# Proteome of a Marvinbryantia formatexigens and Faecalibacterium prausnitzii co-culture grown on fructose (1 to 249 of 1998)

Marvinbryantia formatexigens, a formate-utilizing gut bacterium, and Faecalibacterium prausnitzii, a major butyrate producer of the human colon, were grown together anaerobically in YCFA medium with fructose. Proteins were extracted from the cell pellet. F. prausnitzii secretes the Microbial Anti-inflammatory Molecule (MAM), a protein linked to its anti-inflammatory effects.

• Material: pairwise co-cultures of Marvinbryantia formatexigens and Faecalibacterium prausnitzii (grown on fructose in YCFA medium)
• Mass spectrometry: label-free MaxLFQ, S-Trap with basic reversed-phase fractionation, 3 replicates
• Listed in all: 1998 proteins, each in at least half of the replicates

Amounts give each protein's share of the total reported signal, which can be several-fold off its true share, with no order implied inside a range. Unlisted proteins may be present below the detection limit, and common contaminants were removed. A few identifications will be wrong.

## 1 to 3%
• EET59266.1, glyceraldehyde-3-phosphate dehydrogenase, type I from Marvinbryantia formatexigens
• FAEPRAA2165_01342, Microbial anti-inflammatory molecule
• WP_005929090.1, pyruvate:ferredoxin (flavodoxin) oxidoreductase
• WP_005930548.1, elongation factor Tu
• WP_005931138.1, type I glyceraldehyde-3-phosphate dehydrogenase
• WP_005935358.1, sn-glycerol-3-phosphate ABC transporter ATP-binding protein UgpC
• WP_035394668.1, extracellular solute-binding protein

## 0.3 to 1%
• EET58101.1, hypothetical protein BRYFOR_09947 from Marvinbryantia formatexigens
• EET58967.1, translation elongation factor Tu from Marvinbryantia formatexigens
• EET59267.1, phosphoglycerate kinase from Marvinbryantia formatexigens
• EET59354.1, phosphoenolpyruvate carboxykinase (ATP) from Marvinbryantia formatexigens
• EET60015.1, Phosphofructokinase from Marvinbryantia formatexigens
• EET61258.1, pyruvate synthase from Marvinbryantia formatexigens
• EET62137.1, fructose-1,6-bisphosphate aldolase, class II from Marvinbryantia formatexigens
• WP_005929235.1, carbon starvation protein A
• WP_005929303.1, bifunctional 4-hydroxy-3-methylbut-2-enyl diphosphate reductase/30S ribosomal protein S1
• WP_005929676.1, hypothetical protein
• WP_005929998.1, 50S ribosomal protein L13
• WP_005930157.1, pyruvate, phosphate dikinase
• WP_005930554.1, 30S ribosomal protein S12
• WP_005931064.1, phosphoglycerate kinase
• WP_005931165.1, 50S ribosomal protein L7/L12
• WP_005931168.1, 50S ribosomal protein L10
• WP_005931176.1, 50S ribosomal protein L1
• WP_005932243.1, twin-arginine translocation signal domain-containing protein
• WP_005932669.1, propionyl-CoA carboxylase
• WP_005932742.1, acetyl-CoA C-acetyltransferase
• WP_005932744.1, enoyl-CoA hydratase
• WP_005932746.1, 3-hydroxybutyryl-CoA dehydrogenase
• WP_005932748.1, acyl-CoA dehydrogenase
• WP_005932750.1, electron transfer flavoprotein subunit beta/FixA family protein
• WP_005932752.1, electron transfer flavoprotein subunit alpha/FixB family protein
• WP_005932850.1, elongation factor Ts
• WP_005932902.1, elongation factor P
• WP_005933521.1, ABC transporter substrate-binding protein
• WP_005934342.1, trigger factor
• WP_005934816.1, phosphoenolpyruvate carboxykinase (ATP)
• WP_005934832.1, glycoside hydrolase family 32 protein
• WP_005934841.1, carbohydrate kinase
• WP_005934893.1, 30S ribosomal protein S4
• WP_005934905.1, 30S ribosomal protein S5
• WP_005934906.1, 50S ribosomal protein L18
• WP_005934907.1, 50S ribosomal protein L6
• WP_005934920.1, 50S ribosomal protein L4
• WP_005934941.1, extracellular solute-binding protein
• WP_005935203.1, class II fructose-1,6-bisphosphate aldolase
• WP_035394078.1, reverse rubrerythrin-1
• WP_035394088.1, 30S ribosomal protein S2
• WP_035394124.1, hypothetical protein
• WP_035394408.1, 50S ribosomal protein L21
• WP_035394456.1, 50S ribosomal protein L19
• WP_035394747.1, DNA-directed RNA polymerase subunit alpha
• WP_035394752.1, 30S ribosomal protein S16
• WP_035394757.1, formate C-acetyltransferase
• WP_035394767.1, nitrogen fixation protein NifU
• WP_035394840.1, ACP S-malonyltransferase
• WP_099357292.1, substrate-binding domain-containing protein

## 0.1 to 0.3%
• EET58102.1, hypothetical protein BRYFOR_09948 from Marvinbryantia formatexigens
• EET58157.1, conserved carboxylase domain protein from Marvinbryantia formatexigens
• EET58162.1, putative ribosomal protein S1 from Marvinbryantia formatexigens
• EET58195.1, dihydrolipoamide acetyltransferase domain protein, partial from Marvinbryantia formatexigens
• EET58217.1, Glu/Leu/Phe/Val dehydrogenase, dimerization domain protein from Marvinbryantia formatexigens
• EET58420.1, Transketolase, pyridine binding domain protein from Marvinbryantia formatexigens
• EET58428.1, ribosomal protein L21 from Marvinbryantia formatexigens
• EET58470.1, ABC transporter, ATP-binding protein from Marvinbryantia formatexigens
• EET58803.1, ribosome recycling factor from Marvinbryantia formatexigens
• EET58968.1, translation elongation factor G from Marvinbryantia formatexigens
• EET58969.1, ribosomal protein S7 from Marvinbryantia formatexigens
• EET58973.1, ribosomal protein L17 from Marvinbryantia formatexigens
• EET58978.1, 30S ribosomal protein S13 from Marvinbryantia formatexigens
• EET59268.1, triose-phosphate isomerase from Marvinbryantia formatexigens
• EET59313.1, 2,3-bisphosphoglycerate-independent phosphoglycerate mutase from Marvinbryantia formatexigens
• EET59397.1, ketol-acid reductoisomerase from Marvinbryantia formatexigens
• EET59516.1, ribosomal subunit interface protein from Marvinbryantia formatexigens
• EET59573.1, Rubrerythrin from Marvinbryantia formatexigens
• EET59782.1, diaminopimelate dehydrogenase from Marvinbryantia formatexigens
• EET59932.1, ribosomal protein L1 from Marvinbryantia formatexigens
• EET60018.1, ribosomal protein L10 from Marvinbryantia formatexigens
• EET60019.1, ribosomal protein L7/L12 from Marvinbryantia formatexigens
• EET60102.1, ribosomal protein S10 from Marvinbryantia formatexigens
• EET60103.1, 50S ribosomal protein L3 from Marvinbryantia formatexigens
• EET60104.1, 50S ribosomal protein L4 from Marvinbryantia formatexigens
• EET60105.1, ribosomal protein L23 from Marvinbryantia formatexigens
• EET60106.1, ribosomal protein L2 from Marvinbryantia formatexigens
• EET60109.1, ribosomal protein S3 from Marvinbryantia formatexigens
• EET60112.1, 30S ribosomal protein S17 from Marvinbryantia formatexigens
• EET60114.1, ribosomal protein L24 from Marvinbryantia formatexigens
• EET60117.1, ribosomal protein S8 from Marvinbryantia formatexigens
• EET60119.1, ribosomal protein L18 from Marvinbryantia formatexigens
• EET60120.1, ribosomal protein S5 from Marvinbryantia formatexigens
• EET60122.1, ribosomal protein L15 from Marvinbryantia formatexigens
• EET60556.1, DNA-binding protein HU from Marvinbryantia formatexigens
• EET60622.1, ribosomal protein S9 from Marvinbryantia formatexigens
• EET60710.1, BMC domain protein from Marvinbryantia formatexigens
• EET60933.1, aspartate-semialdehyde dehydrogenase from Marvinbryantia formatexigens
• EET61546.1, IMP cyclohydrolase-like protein from Marvinbryantia formatexigens
• EET61547.1, AICARFT/IMPCHase bienzyme from Marvinbryantia formatexigens
• EET61655.1, hydrolyase, tartrate alpha subunit/fumarate domain protein, Fe-S type from Marvinbryantia formatexigens
• EET61656.1, FAD binding domain protein from Marvinbryantia formatexigens
• EET61665.1, L-lactate dehydrogenase from Marvinbryantia formatexigens
• EET61666.1, tetrahydrofolate dehydrogenase/cyclohydrolase, NAD(P)-binding domain protein from Marvinbryantia formatexigens
• EET61671.1, pterin binding enzyme from Marvinbryantia formatexigens
• EET61695.1, ribosomal protein L19 from Marvinbryantia formatexigens
• EET61700.1, ribosomal protein S16 from Marvinbryantia formatexigens
• EET61713.1, acetate kinase from Marvinbryantia formatexigens
• EET61714.1, phosphate acetyltransferase from Marvinbryantia formatexigens
• EET61949.1, ribosomal protein S2 from Marvinbryantia formatexigens
• EET61950.1, translation elongation factor Ts from Marvinbryantia formatexigens
• EET62078.1, hypothetical protein BRYFOR_05741 from Marvinbryantia formatexigens
• EET62364.1, chaperonin GroEL from Marvinbryantia formatexigens
• EET62612.1, cold-shock DNA-binding domain protein from Marvinbryantia formatexigens
• EET62644.1, ABC transporter, solute-binding protein from Marvinbryantia formatexigens
• WP_005928461.1, cytidylate kinase-like family protein from Faecalibacterium prausnitzii
• WP_005928700.1, PTS transporter subunit EIIC from Faecalibacterium prausnitzii
• WP_005929020.1, hypothetical protein from Faecalibacterium prausnitzii
• WP_005929333.1, elongation factor G from Faecalibacterium prausnitzii
• WP_005929625.1, twin-arginine translocation signal domain-containing protein from Faecalibacterium prausnitzii
• WP_005929673.1, hypothetical protein from Faecalibacterium prausnitzii
• WP_005930193.1, HPr family phosphocarrier protein from Faecalibacterium prausnitzii
• WP_005930261.1, F0F1 ATP synthase subunit beta from Faecalibacterium prausnitzii
• WP_005930299.1, glucose-1-phosphate adenylyltransferase subunit GlgD from Faecalibacterium prausnitzii
• WP_005930302.1, glucose-1-phosphate adenylyltransferase from Faecalibacterium prausnitzii
• WP_005930390.1, 1-phosphofructokinase from Faecalibacterium prausnitzii
• WP_005930542.1, glutamine-hydrolyzing GMP synthase from Faecalibacterium prausnitzii
• WP_005930560.1, DNA-directed RNA polymerase subunit beta' from Faecalibacterium prausnitzii
• WP_005931058.1, 2,3-bisphosphoglycerate-independent phosphoglycerate mutase from Faecalibacterium prausnitzii
• WP_005931061.1, triose-phosphate isomerase from Faecalibacterium prausnitzii
• WP_005931181.1, 50S ribosomal protein L11 from Faecalibacterium prausnitzii
• WP_005931184.1, transcription termination/antitermination protein NusG from Faecalibacterium prausnitzii
• WP_005931397.1, mannitol dehydrogenase family protein from Faecalibacterium prausnitzii
• WP_005931434.1, bifunctional 4-hydroxy-2-oxoglutarate aldolase/2-dehydro-3-deoxy-phosphogluconate aldolase from Faecalibacterium prausnitzii
• WP_005931436.1, sugar kinase from Faecalibacterium prausnitzii
• WP_005931460.1, aminotransferase class I/II-fold pyridoxal phosphate-dependent enzyme from Faecalibacterium prausnitzii
• WP_005931478.1, glucuronate isomerase from Faecalibacterium prausnitzii
• WP_005931805.1, phosphate acetyltransferase from Faecalibacterium prausnitzii
• WP_005931922.1, hypothetical protein from Faecalibacterium prausnitzii
• WP_005931925.1, ferredoxin-like protein from Faecalibacterium prausnitzii
• WP_005932328.1, glycogen/starch/alpha-glucan phosphorylase from Faecalibacterium prausnitzii
• WP_005932536.1, co-chaperone GroES from Faecalibacterium prausnitzii
• WP_005932539.1, chaperonin GroEL from Faecalibacterium prausnitzii
• WP_005932671.1, biotin/lipoyl-binding protein from Faecalibacterium prausnitzii
• WP_005932672.1, oxaloacetate decarboxylase subunit alpha from Faecalibacterium prausnitzii
• WP_005932785.1, aminopeptidase from Faecalibacterium prausnitzii
• WP_005932823.1, IMP dehydrogenase from Faecalibacterium prausnitzii
• WP_005932941.1, glucose-6-phosphate isomerase from Faecalibacterium prausnitzii
• WP_005933130.1, translation initiation factor IF-2 from Faecalibacterium prausnitzii
• WP_005933140.1, polyribonucleotide nucleotidyltransferase from Faecalibacterium prausnitzii
• WP_005933408.1, phospho-sugar mutase from Faecalibacterium prausnitzii
• WP_005933459.1, HU family DNA-binding protein from Faecalibacterium prausnitzii
• WP_005933510.1, 30S ribosomal protein S6 from Faecalibacterium prausnitzii
• WP_005933513.1, single-stranded DNA-binding protein from Faecalibacterium prausnitzii
• WP_005933515.1, 30S ribosomal protein S18 from Faecalibacterium prausnitzii
• WP_005933847.1, DAK2 domain-containing protein from Faecalibacterium prausnitzii
• WP_005933879.1, ribosome recycling factor from Faecalibacterium prausnitzii
• WP_005933929.1, YebC/PmpR family DNA-binding transcriptional regulator from Faecalibacterium prausnitzii
• WP_005934370.1, isoleucine--tRNA ligase from Faecalibacterium prausnitzii
• WP_005934505.1, acetate kinase from Faecalibacterium prausnitzii
• WP_005934526.1, iron-containing alcohol dehydrogenase from Faecalibacterium prausnitzii
• WP_005934665.1, molecular chaperone DnaK from Faecalibacterium prausnitzii
• WP_005934679.1, peptidylprolyl isomerase from Faecalibacterium prausnitzii
• WP_005934834.1, carbohydrate ABC transporter permease from Faecalibacterium prausnitzii
• WP_005934836.1, sugar ABC transporter permease from Faecalibacterium prausnitzii
• WP_005934842.1, amylosucrase from Faecalibacterium prausnitzii
• WP_005934900.1, adenylate kinase from Faecalibacterium prausnitzii
• WP_005934917.1, 50S ribosomal protein L2 from Faecalibacterium prausnitzii
• WP_005934921.1, 50S ribosomal protein L3 from Faecalibacterium prausnitzii
• WP_005935034.1, flavocytochrome c from Faecalibacterium prausnitzii
• WP_005935131.1, dTDP-4-dehydrorhamnose 3,5-epimerase from Faecalibacterium prausnitzii
• WP_005935141.1, hypothetical protein from Faecalibacterium prausnitzii
• WP_005935145.1, electron transport complex subunit RsxC from Faecalibacterium prausnitzii
• WP_005935155.1, RnfABCDGE type electron transport complex subunit B from Faecalibacterium prausnitzii
• WP_005935299.1, acetyl-CoA carboxylase carboxyltransferase subunit alpha from Faecalibacterium prausnitzii
• WP_005935301.1, beta-ketoacyl-ACP synthase III from Faecalibacterium prausnitzii
• WP_005935313.1, 3-hydroxyacyl-ACP dehydratase FabZ from Faecalibacterium prausnitzii
• WP_005935350.1, ABC transporter substrate-binding protein from Faecalibacterium prausnitzii
• WP_005935407.1, twin-arginine translocation signal domain-containing protein from Faecalibacterium prausnitzii
• WP_005935432.1, twin-arginine translocation signal domain-containing protein from Faecalibacterium prausnitzii
• WP_005935636.1, cell division protein FtsZ from Faecalibacterium prausnitzii
• WP_005936500.1, dTDP-glucose 4,6-dehydratase from Faecalibacterium prausnitzii
• WP_035393267.1, hypothetical protein from Faecalibacterium prausnitzii
• WP_035393285.1, orotate phosphoribosyltransferase from Faecalibacterium prausnitzii
• WP_035393289.1, methionine adenosyltransferase from Faecalibacterium prausnitzii
• WP_035393334.1, phosphoribosylaminoimidazolesuccinocarboxamide synthase from Faecalibacterium prausnitzii
• WP_035393669.1, BMP family ABC transporter substrate-binding protein from Faecalibacterium prausnitzii
• WP_035393670.1, purine-nucleoside phosphorylase from Faecalibacterium prausnitzii
• WP_035393707.1, aldose epimerase from Faecalibacterium prausnitzii
• WP_035393712.1, uracil phosphoribosyltransferase from Faecalibacterium prausnitzii
• WP_035393739.1, hypothetical protein from Faecalibacterium prausnitzii
• WP_035394122.1, 4Fe-4S binding protein from Faecalibacterium prausnitzii
• WP_035394173.1, lactaldehyde reductase from Faecalibacterium prausnitzii
• WP_035394824.1, adenylosuccinate synthase from Faecalibacterium prausnitzii
• WP_082210757.1, elongation factor G from Faecalibacterium prausnitzii
• WP_097770979.1, transcription termination/antitermination protein NusA from Faecalibacterium prausnitzii
• WP_097773359.1, virion core protein (lumpy skin disease virus) from Faecalibacterium prausnitzii
• WP_099357176.1, aspartate--tRNA(Asn) ligase from Faecalibacterium prausnitzii
• WP_099357303.1, DNA-directed RNA polymerase subunit beta from Faecalibacterium prausnitzii
• WP_099357340.1, translation initiation factor IF-3 from Faecalibacterium prausnitzii

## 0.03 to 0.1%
• EET58155.1, Biotin-requiring enzyme, partial from Marvinbryantia formatexigens
• EET58197.1, carboxyl transferase domain protein from Marvinbryantia formatexigens
• EET58401.1, single-strand binding family protein from Marvinbryantia formatexigens
• EET58678.1, trigger factor from Marvinbryantia formatexigens
• EET58975.1, DNA-directed RNA polymerase, alpha subunit from Marvinbryantia formatexigens
• EET58976.1, ribosomal protein S4 from Marvinbryantia formatexigens
• EET59382.1, aldose 1-epimerase from Marvinbryantia formatexigens
• EET59939.1, pyruvate, phosphate dikinase from Marvinbryantia formatexigens
• EET60069.1, cell division protein FtsZ from Marvinbryantia formatexigens
• EET60072.1, UDP-glucose 4-epimerase from Marvinbryantia formatexigens
• EET60108.1, ribosomal protein L22 from Marvinbryantia formatexigens
• EET60115.1, ribosomal protein L5 from Marvinbryantia formatexigens
• EET60192.1, chaperone protein DnaK from Marvinbryantia formatexigens
• EET60245.1, putative translation elongation factor G from Marvinbryantia formatexigens
• EET60623.1, ribosomal protein L13 from Marvinbryantia formatexigens
• EET60713.1, BMC domain protein from Marvinbryantia formatexigens
• EET60715.1, ethanolamine ammonia-lyase, large subunit from Marvinbryantia formatexigens
• EET61468.1, methylglyoxal synthase from Marvinbryantia formatexigens
• EET61654.1, hydrolyase, tartrate beta subunit/fumarate domain protein, Fe-S type from Marvinbryantia formatexigens
• EET61657.1, 2Fe-2S iron-sulfur cluster binding domain protein from Marvinbryantia formatexigens
• EET62068.1, cell wall-binding repeat protein from Marvinbryantia formatexigens
• EET62599.1, ATP synthase F1, beta subunit from Marvinbryantia formatexigens
• EET62834.1, methylenetetrahydrofolate reductase (NAD(P)H) from Marvinbryantia formatexigens
• WP_005928694.1, N-acetylglucosamine-6-phosphate deacetylase from Faecalibacterium prausnitzii
• WP_005928997.1, trigger factor from Faecalibacterium prausnitzii
• WP_005929185.1, serine--tRNA ligase from Faecalibacterium prausnitzii
• WP_005929477.1, 6-phospho-beta-glucosidase from Faecalibacterium prausnitzii
• WP_005930269.1, F0F1 ATP synthase subunit alpha from Faecalibacterium prausnitzii
• WP_005930392.1, PTS transporter subunit EIIA from Faecalibacterium prausnitzii
• WP_005931451.1, RidA family protein from Faecalibacterium prausnitzii
• WP_005932613.1, bifunctional metallophosphatase/5'-nucleotidase from Faecalibacterium prausnitzii
• WP_005932736.1, butyryl-CoA:acetate CoA-transferase from Faecalibacterium prausnitzii
• WP_005933880.1, UMP kinase from Faecalibacterium prausnitzii
• WP_005933898.1, NADP-specific glutamate dehydrogenase from Faecalibacterium prausnitzii
• WP_005934830.1, GTP-binding protein from Faecalibacterium prausnitzii
• WP_005935297.1, acetyl-CoA carboxylase carboxyltransferase subunit beta from Faecalibacterium prausnitzii
• WP_005935367.1, transcription elongation factor GreA from Faecalibacterium prausnitzii
• WP_005935404.1, twin-arginine translocation signal domain-containing protein from Faecalibacterium prausnitzii
• WP_005935430.1, DUF4428 domain-containing protein from Faecalibacterium prausnitzii
• WP_005936461.1, ribose-phosphate pyrophosphokinase from Faecalibacterium prausnitzii
• WP_005936491.1, glucose-1-phosphate thymidylyltransferase RfbA from Faecalibacterium prausnitzii
• WP_035393193.1, glucosamine-6-phosphate deaminase from Faecalibacterium prausnitzii
• WP_035393390.1, PTS glucose transporter subunit IIA from Faecalibacterium prausnitzii
• WP_035393473.1, ABC transporter substrate-binding protein from Faecalibacterium prausnitzii
• WP_035393999.1, LL-diaminopimelate aminotransferase from Faecalibacterium prausnitzii
• WP_035394444.1, aspartate-semialdehyde dehydrogenase from Faecalibacterium prausnitzii
• WP_035394469.1, extracellular solute-binding protein from Faecalibacterium prausnitzii
• WP_035394787.1, acyl--CoA ligase from Faecalibacterium prausnitzii
• WP_097771144.1, 6-phosphofructokinase from Faecalibacterium prausnitzii
• WP_097771886.1, glutamine synthetase type III from Faecalibacterium prausnitzii
• WP_097771893.1, translational GTPase TypA from Faecalibacterium prausnitzii
• WP_098922298.1, ATP-dependent Clp endopeptidase proteolytic subunit ClpP from Faecalibacterium prausnitzii

MAM ranks first, followed by elongation factor Tu and the glyceraldehyde-3-phosphate dehydrogenases of both species. F. prausnitzii butyryl-CoA pathway enzymes and a glycoside hydrolase family 32 protein (the fructan/sucrose-hydrolase family) are also prominent.